## Chlorocebus sabaeus PCM1 (Pericentriolar material 1)

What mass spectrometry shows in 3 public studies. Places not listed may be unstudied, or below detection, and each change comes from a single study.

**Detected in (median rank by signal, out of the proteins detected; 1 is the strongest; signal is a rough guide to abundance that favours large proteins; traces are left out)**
Vero E6 cells (Chlorocebus sabaeus with Severe acute respiratory syndrome coronavirus 2) | #2400 of 5200 (2 studies, 1300 to 3600)
Vero E6 cells | #2500 of 5100 (2 studies, 1600 to 3500)
COS-7 cells | #4800 of 7900 (1 study)